**Semi-polar metabolites in white adipose tissue of sham-operated mice (LC-MS, negative mode)**

White adipose tissue was collected from mice 24 hours after a sham abdominal operation that served as the control for the cecal ligation and puncture sepsis model. The mice received fluids, an antibiotic and water by gavage, and were perfused with cold saline before harvest. Methanol–water extracts were depleted of phospholipids and analysed for small polar and semi-polar metabolites in negative ionization mode.

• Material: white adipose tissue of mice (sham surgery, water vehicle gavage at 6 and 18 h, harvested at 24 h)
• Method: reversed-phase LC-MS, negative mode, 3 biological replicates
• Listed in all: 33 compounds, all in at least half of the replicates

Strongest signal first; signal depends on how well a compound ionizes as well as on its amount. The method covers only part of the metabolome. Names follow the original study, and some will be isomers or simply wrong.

Lactic acid; Uridine; Glutathione disulfide; Xanthine; cis-Aconitic acid; Uric acid; Glutamine; Deoxyinosine; dCMP; Ribulose 5-phosphate; Aspartic acid; UMP; Phosphoethanolamine; Hexose; Isocitric acid; Aspartyl-Phenylalanine; Serine.
Malic acid; Indoxyl sulfate; UDP-galactose; Phenylalanine; Uracil; CMP; Glycylleucine; Allantoin; 2-Aminobutyric acid; Succinic acid; Glucuronic acid; Hexanoylglycine; Hippuric acid; 2-Aminoadipic acid; N-Acetylalanine; Itaconic acid.

Lactic acid stands well above the other detected compounds, in line with the glycolytic output of adipose tissue. Tricarboxylic acid cycle intermediates such as cis-aconitate, isocitrate, malate and succinate are present, together with purine breakdown products including xanthine and uric acid.